Pseudomonas aeruginosa Putative periplasmic inhibitor/zinc-resistance associated protein (PA14_22740)

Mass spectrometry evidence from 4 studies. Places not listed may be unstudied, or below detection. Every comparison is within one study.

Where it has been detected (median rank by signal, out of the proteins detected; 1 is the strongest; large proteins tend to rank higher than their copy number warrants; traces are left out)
- cultured cells [no. 1500 of 3500 (2 studies, 670 to 2300)]

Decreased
- Pseudomonas aeruginosa PA14 cells grown in metal-replete chemically defined medium; 10 µM calprotectin vs untreated: 1.7× (n=5)
- Pseudomonas aeruginosa UCBPP-PA14 cells in MOPS minimal medium; nutrient-replete growth vs 48 h nitrogen starvation: 3.9× (n=4)
- Pseudomonas aeruginosa PA14 liquid cultures; 10 h vs 1 h of growth: 1.9× (n=4)